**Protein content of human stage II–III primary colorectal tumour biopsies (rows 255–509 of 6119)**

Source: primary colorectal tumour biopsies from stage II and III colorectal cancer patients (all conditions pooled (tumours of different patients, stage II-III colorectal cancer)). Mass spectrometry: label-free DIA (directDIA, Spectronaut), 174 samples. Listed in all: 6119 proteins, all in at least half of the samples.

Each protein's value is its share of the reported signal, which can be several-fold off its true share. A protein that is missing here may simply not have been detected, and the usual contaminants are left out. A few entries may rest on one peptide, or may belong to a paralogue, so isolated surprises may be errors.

  FLNC, Filamin-C [Q14315]: 0.062%
  RPN1, Dolichyl-diphosphooligosaccharide--protein glycosyltransferase subunit 1 [P04843]: 0.062%
  FTSJ3, pre-rRNA 2'-O-ribose RNA methyltransferase FTSJ3 [Q8IY81]: 0.062%
  ANXA4, Annexin A4 [P09525]: 0.061%
  CYP4F11, Cytochrome P450 4F11 [Q9HBI6]: 0.061%, found in 145 of 174
  LDHB, L-lactate dehydrogenase B chain [P07195]: 0.061%
  ANP32B, Acidic leucine-rich nuclear phosphoprotein 32 family member B [Q92688]: 0.061%, found in 172 of 174
  IGHA2, Immunoglobulin heavy constant alpha 2 [P01877]: 0.061%
  ARCN1, Coatomer subunit delta [P48444]: 0.06%
  PABPC1, Polyadenylate-binding protein 1 [P11940]: 0.06%
  VCP, Transitional endoplasmic reticulum ATPase [P55072]: 0.06%
  KATNAL2, Katanin p60 ATPase-containing subunit A-like 2 [Q8IYT4]: 0.06%, found in 163 of 174
  YWHAE, 14-3-3 protein epsilon [P62258]: 0.059%
  GRIPAP1, GRIP1-associated protein 1 [Q4V328]: 0.059%
  MYH11, Myosin-11 [P35749]: 0.059%
  RPL18A, Large ribosomal subunit protein eL20 [Q02543]: 0.059%
  GSTT2/GSTT2B, Glutathione S-transferase theta-2 [P0CG29]: 0.059%, found in 164 of 174
  HSPA5, Endoplasmic reticulum chaperone BiP [P11021]: 0.059%
  HNRNPAB, Heterogeneous nuclear ribonucleoprotein A/B [Q99729]: 0.058%
  IGKV4-1, Immunoglobulin kappa variable 4-1 [P06312]: 0.058%, found in 169 of 174
  GANAB, Neutral alpha-glucosidase AB [Q14697]: 0.058%
  HNRNPCL3/HNRNPCL1/HNRNPCL4, Heterogeneous nuclear ribonucleoprotein C-like 3 [B7ZW38]: 0.058%
  SOD2, Superoxide dismutase [Mn], mitochondrial [P04179]: 0.058%
  ATP2A2, Sarcoplasmic/endoplasmic reticulum calcium ATPase 2 [P16615]: 0.058%
  RPL10A, Large ribosomal subunit protein uL1 [P62906]: 0.058%
  RACK1, Small ribosomal subunit protein RACK1 [P63244]: 0.057%
  DSG3, Desmoglein-3 [P32926]: 0.057%, found in 149 of 174
  PPIB, Peptidyl-prolyl cis-trans isomerase B [P23284]: 0.057%
  NOL11, Nucleolar protein 11 [Q9H8H0]: 0.057%, found in 173 of 174
  CA1, Carbonic anhydrase 1 [P00915]: 0.057%
  OGT, UDP-N-acetylglucosamine--peptide N-acetylglucosaminyltransferase 110 kDa subunit [O15294]: 0.057%
  SERPINA1, Alpha-1-antitrypsin [P01009]: 0.057%
  ACOT7, Cytosolic acyl coenzyme A thioester hydrolase [O00154]: 0.057%
  TST, Thiosulfate sulfurtransferase [Q16762]: 0.057%
  GSTP1, Glutathione S-transferase P [P09211]: 0.057%
  XRCC5, X-ray repair cross-complementing protein 5 [P13010]: 0.057%
  H3C1, Histone H3.1 [P68431]: 0.056%
  IPO5, Importin-5 [O00410]: 0.056%
  APRT, Adenine phosphoribosyltransferase [P07741]: 0.056%
  SSR1, Translocon-associated protein subunit alpha [P43307]: 0.056%
  ACTR3, Actin-related protein 3 [P61158]: 0.056%
  TMEM135, Transmembrane protein 135 [Q86UB9]: 0.056%, found in 124 of 174
  WDR1, WD repeat-containing protein 1 [O75083]: 0.055%
  MYL12B/MYL12A, Myosin regulatory light chain 12B [O14950]: 0.055%
  CCDC22, Coiled-coil domain-containing protein 22 [O60826]: 0.055%, found in 166 of 174
  KCNQ1, Potassium voltage-gated channel subfamily KQT member 1 [P51787]: 0.055%, found in 159 of 174
  IDH2, Isocitrate dehydrogenase [NADP], mitochondrial [P48735]: 0.055%
  TSHZ2, Teashirt homolog 2 [Q9NRE2]: 0.055%, found in 149 of 174
  HSPB1, Heat shock protein beta-1 [P04792]: 0.055%
  EIF4G1, Eukaryotic translation initiation factor 4 gamma 1 [Q04637]: 0.055%
  LYZ, Lysozyme C [P61626]: 0.055%
  PHF6, PHD finger protein 6 [Q8IWS0]: 0.055%, found in 167 of 174
  LAMB1, Laminin subunit beta-1 [P07942]: 0.055%
  SNRPD3, Small nuclear ribonucleoprotein Sm D3 [P62318]: 0.055%
  RAB5A, Ras-related protein Rab-5A [P20339]: 0.054%
  HSPA1A/HSPA1B, Heat shock 70 kDa protein 1A [P0DMV8]: 0.054%
  IDH1, Isocitrate dehydrogenase [NADP] cytoplasmic [O75874]: 0.054%
  CAMSAP2, Calmodulin-regulated spectrin-associated protein 2 [Q08AD1]: 0.054%, found in 159 of 174
  EIF5A, Eukaryotic translation initiation factor 5A-1 [P63241]: 0.054%
  ANXA1, Annexin A1 [P04083]: 0.054%
  CALU, Calumenin [O43852]: 0.054%
  CCT6A, T-complex protein 1 subunit zeta [P40227]: 0.054%
  COX7A2, Cytochrome c oxidase subunit 7A2, mitochondrial [P14406]: 0.054%
  HM13, Signal peptide peptidase [Q8TCT9]: 0.054%, found in 173 of 174
  PSME2, Proteasome activator complex subunit 2 [Q9UL46]: 0.053%
  IGLC2, Immunoglobulin lambda constant 2 [P0DOY2]: 0.053%
  MYO1G, Unconventional myosin-Ig [B0I1T2]: 0.053%, found in 172 of 174
  RPL27A, Large ribosomal subunit protein uL15 [P46776]: 0.053%, found in 173 of 174
  RPL23A, Large ribosomal subunit protein uL23 [P62750]: 0.053%
  LASP1, LIM and SH3 domain protein 1 [Q14847]: 0.053%
  HNRNPM, Heterogeneous nuclear ribonucleoprotein M [P52272]: 0.053%
  POSTN, Periostin [Q15063]: 0.052%
  HDGF, Hepatoma-derived growth factor [P51858]: 0.052%
  S100A11, Protein S100-A11 [P31949]: 0.052%
  PKN1, Serine/threonine-protein kinase N1 [Q16512]: 0.052%, found in 163 of 174
  STMN1, Stathmin [P16949]: 0.052%
  EEF1B2, Elongation factor 1-beta [P24534]: 0.052%
  PTBP1, Polypyrimidine tract-binding protein 1 [P26599]: 0.052%
  HNRNPDL, Heterogeneous nuclear ribonucleoprotein D-like [O14979]: 0.052%
  SLC25A3, Solute carrier family 25 member 3 [Q00325]: 0.052%
  RPL35, Large ribosomal subunit protein uL29 [P42766]: 0.052%, found in 155 of 174
  ETHE1, Persulfide dioxygenase ETHE1, mitochondrial [O95571]: 0.052%, found in 166 of 174
  CCT7, T-complex protein 1 subunit eta [Q99832]: 0.052%
  FASN, Fatty acid synthase [P49327]: 0.051%
  PTMS, Parathymosin [P20962]: 0.051%, found in 168 of 174
  CMPK1, UMP-CMP kinase [P30085]: 0.051%
  ETF1, Eukaryotic peptide chain release factor subunit 1 [P62495]: 0.051%
  RPS4X, Small ribosomal subunit protein eS4, X isoform [P62701]: 0.051%
  HLA-A, HLA class I histocompatibility antigen, A alpha chain [P04439]: 0.051%, found in 173 of 174
  TGM2, Protein-glutamine gamma-glutamyltransferase 2 [P21980]: 0.05%
  FLNB, Filamin-B [O75369]: 0.05%
  PRDX2, Peroxiredoxin-2 [P32119]: 0.05%
  TAGLN2, Transgelin-2 [P37802]: 0.05%
  HSD17B12, Very-long-chain 3-oxoacyl-CoA reductase [Q53GQ0]: 0.05%
  AP2A1, AP-2 complex subunit alpha-1 [O95782]: 0.05%
  KIF3A, Kinesin-like protein KIF3A [Q9Y496]: 0.05%, found in 168 of 174
  UBA1, Ubiquitin-like modifier-activating enzyme 1 [P22314]: 0.05%
  TUFM, Elongation factor Tu, mitochondrial [P49411]: 0.05%
  TPD52, Tumor protein D52 [P55327]: 0.05%
  HNRNPA1, Heterogeneous nuclear ribonucleoprotein A1 [P09651]: 0.05%
  ARHGDIA, Rho GDP-dissociation inhibitor 1 [P52565]: 0.05%
  HLA-G, HLA class I histocompatibility antigen, alpha chain G [P17693]: 0.049%, found in 164 of 174
  PRPH, Peripherin [P41219]: 0.049%, found in 152 of 174
  ILF2, Interleukin enhancer-binding factor 2 [Q12905]: 0.049%
  PTPRF, Receptor-type tyrosine-protein phosphatase F [P10586]: 0.049%, found in 163 of 174
  RUVBL2, RuvB-like 2 [Q9Y230]: 0.049%
  TLN1, Talin-1 [Q9Y490]: 0.048%
  CCT2, T-complex protein 1 subunit beta [P78371]: 0.048%
  OLFM4, Olfactomedin-4 [Q6UX06]: 0.048%
  H2BC20P/H2BC19P, Putative histone H2B type 2-C [Q6DN03]: 0.048%
  FBN2, Fibrillin-2 [P35556]: 0.048%, found in 169 of 174
  HSPH1, Heat shock protein 105 kDa [Q92598]: 0.048%
  ACTN1, Alpha-actinin-1 [P12814]: 0.048%
  NME2, Nucleoside diphosphate kinase B [P22392]: 0.048%
  PPP1R9B, Neurabin-2 [Q96SB3]: 0.047%, found in 168 of 174
  CAND1, Cullin-associated NEDD8-dissociated protein 1 [Q86VP6]: 0.047%
  LRPPRC, Leucine-rich PPR motif-containing protein, mitochondrial [P42704]: 0.047%
  ARHGDIB, Rho GDP-dissociation inhibitor 2 [P52566]: 0.047%
  ATP5F1C, ATP synthase F(1) complex subunit gamma, mitochondrial [P36542]: 0.047%
  LMNB1, Lamin-B1 [P20700]: 0.047%
  OLA1, Obg-like ATPase 1 [Q9NTK5]: 0.047%
  MYH6, Myosin-6 [P13533]: 0.047%, found in 165 of 174
  MGST2, Microsomal glutathione S-transferase 2 [Q99735]: 0.046%, found in 158 of 174
  SARS1, Serine--tRNA ligase, cytoplasmic [P49591]: 0.046%
  TCN1, Transcobalamin-1 [P20061]: 0.046%, found in 152 of 174
  FABP5, Fatty acid-binding protein 5 [Q01469]: 0.046%
  HMGB2, High mobility group protein B2 [P26583]: 0.046%, found in 172 of 174
  DARS1, Aspartate--tRNA ligase, cytoplasmic [P14868]: 0.046%
  ZNF529, Zinc finger protein 529 [Q6P280]: 0.046%, found in 127 of 174
  SERPINH1, Serpin H1 [P50454]: 0.046%
  PSMB1, Proteasome subunit beta type-1 [P20618]: 0.046%, found in 173 of 174
  PSMA7, Proteasome subunit alpha type-7 [O14818]: 0.046%
  NAAA, N-acylethanolamine-hydrolyzing acid amidase [Q02083]: 0.046%, found in 163 of 174
  LUM, Lumican [P51884]: 0.045%
  RAB10, Ras-related protein Rab-10 [P61026]: 0.045%
  GNB2, Guanine nucleotide-binding protein G(I)/G(S)/G(T) subunit beta-2 [P62879]: 0.045%
  NPM1, Nucleophosmin [P06748]: 0.045%
  CAPZA1, F-actin-capping protein subunit alpha-1 [P52907]: 0.045%
  SART3, Spliceosome associated factor 3, U4/U6 recycling protein [Q15020]: 0.045%
  TFRC, Transferrin receptor protein 1 [P02786]: 0.045%
  SYNC, Syncoilin [Q9H7C4]: 0.045%, found in 159 of 174
  COG3, Conserved oligomeric Golgi complex subunit 3 [Q96JB2]: 0.045%
  RPL15, Large ribosomal subunit protein eL15 [P61313]: 0.045%
  APEX1, DNA repair nuclease/redox regulator APEX1 [P27695]: 0.045%
  IGKV3-20, Immunoglobulin kappa variable 3-20 [P01619]: 0.045%, found in 166 of 174
  LGALS4, Galectin-4 [P56470]: 0.045%
  IQGAP1, Ras GTPase-activating-like protein IQGAP1 [P46940]: 0.045%
  MYH10, Myosin-10 [P35580]: 0.045%
  SND1, Staphylococcal nuclease domain-containing protein 1 [Q7KZF4]: 0.045%
  DDX3X, ATP-dependent RNA helicase DDX3X [O00571]: 0.045%
  PTGES3, Prostaglandin E synthase 3 [Q15185]: 0.044%
  UGGT1, UDP-glucose:glycoprotein glucosyltransferase 1 [Q9NYU2]: 0.044%
  RAB1B, Ras-related protein Rab-1B [Q9H0U4]: 0.044%
  SSB, Lupus La protein [P05455]: 0.044%
  ACLY, ATP-citrate synthase [P53396]: 0.044%
  RPL29, Large ribosomal subunit protein eL29 [P47914]: 0.044%, found in 157 of 174
  NEK6, Serine/threonine-protein kinase Nek6 [Q9HC98]: 0.044%
  COL12A1, Collagen alpha-1(XII) chain [Q99715]: 0.044%
  AK2, Adenylate kinase 2, mitochondrial [P54819]: 0.044%
  MACROH2A1, Core histone macro-H2A.1 [O75367]: 0.044%
  XRCC6, X-ray repair cross-complementing protein 6 [P12956]: 0.044%
  RRBP1, Ribosome-binding protein 1 [Q9P2E9]: 0.044%
  NAT8, N-acetyltransferase 8 [Q9UHE5]: 0.043%, found in 131 of 174
  MTM1, Myotubularin [Q13496]: 0.043%, found in 166 of 174
  DCN, Decorin [P07585]: 0.043%
  ATIC, Bifunctional purine biosynthesis protein ATIC [P31939]: 0.043%
  DENND2A, DENN domain-containing protein 2A [Q9ULE3]: 0.043%, found in 155 of 174
  MYDGF, Myeloid-derived growth factor [Q969H8]: 0.043%
  ILF3, Interleukin enhancer-binding factor 3 [Q12906]: 0.043%
  DLST, Dihydrolipoyllysine-residue succinyltransferase component of 2-oxoglutarate dehydrogenase complex, mitochondrial [P36957]: 0.043%
  MORN4, MORN repeat-containing protein 4 [Q8NDC4]: 0.043%, found in 139 of 174
  FTH1, Ferritin heavy chain [P02794]: 0.043%
  SNRNP200, U5 small nuclear ribonucleoprotein 200 kDa helicase [O75643]: 0.043%
  GLUD1, Glutamate dehydrogenase 1, mitochondrial [P00367]: 0.043%
  STAT1, Signal transducer and activator of transcription 1-alpha/beta [P42224]: 0.043%
  LGALS3BP, Galectin-3-binding protein [Q08380]: 0.043%
  RPS2, Small ribosomal subunit protein uS5 [P15880]: 0.043%
  CTNNA1, Catenin alpha-1 [P35221]: 0.043%
  ACTN4, Alpha-actinin-4 [O43707]: 0.043%
  ASS1, Argininosuccinate synthase [P00966]: 0.042%
  GARS1, Glycine--tRNA ligase [P41250]: 0.042%
  CAPNS1, Calpain small subunit 1 [P04632]: 0.042%
  ACTA2, Actin, aortic smooth muscle [P62736]: 0.042%
  RARS1, Arginine--tRNA ligase, cytoplasmic [P54136]: 0.042%
  TGFBI, Transforming growth factor-beta-induced protein ig-h3 [Q15582]: 0.042%
  PAFAH1B3, Platelet-activating factor acetylhydrolase IB subunit alpha1 [Q15102]: 0.042%, found in 171 of 174
  ORM1, Alpha-1-acid glycoprotein 1 [P02763]: 0.042%
  SDHB, Succinate dehydrogenase [ubiquinone] iron-sulfur subunit, mitochondrial [P21912]: 0.042%
  CD44, CD44 antigen [P16070]: 0.042%
  CKMT1A, Creatine kinase U-type, mitochondrial [P12532]: 0.042%
  RALY, RNA-binding protein Raly [Q9UKM9]: 0.042%
  UBA3, NEDD8-activating enzyme E1 catalytic subunit [Q8TBC4]: 0.042%
  USP14, Ubiquitin carboxyl-terminal hydrolase 14 [P54578]: 0.041%
  TXN, Thioredoxin [P10599]: 0.041%
  PARK7, Parkinson disease protein 7 [Q99497]: 0.041%
  SFPQ, Splicing factor, proline- and glutamine-rich [P23246]: 0.041%
  HK1, Hexokinase-1 [P19367]: 0.041%
  EEF1A2, Elongation factor 1-alpha 2 [Q05639]: 0.041%
  ACTR2, Actin-related protein 2 [P61160]: 0.041%
  WDR3, WD repeat-containing protein 3 [Q9UNX4]: 0.041%
  COX4I1, Cytochrome c oxidase subunit 4 isoform 1, mitochondrial [P13073]: 0.041%
  RPL30, Large ribosomal subunit protein eL30 [P62888]: 0.041%
  DSTN, Destrin [P60981]: 0.041%
  TIMM50, Mitochondrial import inner membrane translocase subunit TIM50 [Q3ZCQ8]: 0.041%, found in 171 of 174
  CAPN1, Calpain-1 catalytic subunit [P07384]: 0.041%
  CAPZB, F-actin-capping protein subunit beta [P47756]: 0.041%
  ACAA2, 3-ketoacyl-CoA thiolase, mitochondrial [P42765]: 0.041%
  ARPC2, Actin-related protein 2/3 complex subunit 2 [O15144]: 0.041%
  THBS1, Thrombospondin-1 [P07996]: 0.04%
  AKR1A1, Aldo-keto reductase family 1 member A1 [P14550]: 0.04%
  NME1, Nucleoside diphosphate kinase A [P15531]: 0.04%
  TRIM28, Transcription intermediary factor 1-beta [Q13263]: 0.04%
  RPS5, Small ribosomal subunit protein uS7 [P46782]: 0.04%
  NR2C2AP, Nuclear receptor 2C2-associated protein [Q86WQ0]: 0.04%, found in 154 of 174
  CNN3, Calponin-3 [Q15417]: 0.04%
  CYB5R3, NADH-cytochrome b5 reductase 3 [P00387]: 0.04%
  TYMP, Thymidine phosphorylase [P19971]: 0.04%
  RUVBL1, RuvB-like 1 [Q9Y265]: 0.04%
  RPS15A, Small ribosomal subunit protein uS8 [P62244]: 0.04%
  SNU13, NHP2-like protein 1 [P55769]: 0.039%
  VIL1, Villin-1 [P09327]: 0.039%
  TIAL1, Nucleolysin TIAR [Q01085]: 0.039%, found in 171 of 174
  SSRP1, FACT complex subunit SSRP1 [Q08945]: 0.039%
  LAP3, Cytosol aminopeptidase [P28838]: 0.039%
  PLP2, Proteolipid protein 2 [Q04941]: 0.039%, found in 148 of 174
  CSTB, Cystatin-B [P04080]: 0.039%
  HYOU1, Hypoxia up-regulated protein 1 [Q9Y4L1]: 0.039%
  RPS23, Small ribosomal subunit protein uS12 [P62266]: 0.039%
  TXNL1, Thioredoxin-like protein 1 [O43396]: 0.039%
  DOCK11, Dedicator of cytokinesis protein 11 [Q5JSL3]: 0.039%, found in 161 of 174
  SPTBN1, Spectrin beta chain, non-erythrocytic 1 [Q01082]: 0.039%
  SQOR, Sulfide:quinone oxidoreductase, mitochondrial [Q9Y6N5]: 0.039%
  GSKIP, GSK3B-interacting protein [Q9P0R6]: 0.039%, found in 147 of 174
  GNAO1, Guanine nucleotide-binding protein G(o) subunit alpha [P09471]: 0.039%, found in 157 of 174
  PLEC, Plectin [Q15149]: 0.039%
  SMC2, Structural maintenance of chromosomes protein 2 [O95347]: 0.038%, found in 173 of 174
  ARPC3, Actin-related protein 2/3 complex subunit 3 [O15145]: 0.038%
  FAR1, Fatty acyl-CoA reductase 1 [Q8WVX9]: 0.038%, found in 160 of 174
  NANS, N-acetylneuraminate-9-phosphate synthase [Q9NR45]: 0.038%
  MSN, Moesin [P26038]: 0.038%
  SERPING1, Plasma protease C1 inhibitor [P05155]: 0.038%
  VSNL1, Visinin-like protein 1 [P62760]: 0.038%, found in 172 of 174
  ETFB, Electron transfer flavoprotein subunit beta [P38117]: 0.038%
  GSN, Gelsolin [P06396]: 0.038%
  URI1, Unconventional prefoldin RPB5 interactor 1 [O94763]: 0.038%, found in 154 of 174
  TMCC3, Transmembrane and coiled-coil domain protein 3 [Q9ULS5]: 0.038%, found in 168 of 174
  AIFM1, Apoptosis-inducing factor 1, mitochondrial [O95831]: 0.037%
  SRFBP1, Serum response factor-binding protein 1 [Q8NEF9]: 0.037%, found in 123 of 174
  RAB2A, Ras-related protein Rab-2A [P61019]: 0.037%
  TAF15, TATA-binding protein-associated factor 2N [Q92804]: 0.037%, found in 172 of 174
  FTL, Ferritin light chain [P02792]: 0.037%
  COPA, Coatomer subunit alpha [P53621]: 0.037%
  RPL31, Large ribosomal subunit protein eL31 [P62899]: 0.037%
  HNRNPA1L2, Heterogeneous nuclear ribonucleoprotein A1-like 2 [Q32P51]: 0.037%, found in 155 of 174
  RPSA, Small ribosomal subunit protein uS2 [P08865]: 0.037%